== ENSRNOG00000070169 (Ig-like domain-containing protein) in Rattus norvegicus ==

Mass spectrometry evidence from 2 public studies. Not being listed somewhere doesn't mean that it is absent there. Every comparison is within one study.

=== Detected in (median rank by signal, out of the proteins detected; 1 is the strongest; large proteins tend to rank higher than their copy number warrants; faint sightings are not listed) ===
- cerebral cortex; no. 1400 of 3900 (1 study)

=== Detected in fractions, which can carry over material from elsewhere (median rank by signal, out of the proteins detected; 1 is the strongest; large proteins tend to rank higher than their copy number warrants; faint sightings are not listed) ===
- spleen, extracellular matrix extract; no. 66 of 480 (1 study)

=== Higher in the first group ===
- MCAO with 1 day reperfusion vs sham, in right cerebral cortex of adult rats: 2.7-fold (n=4)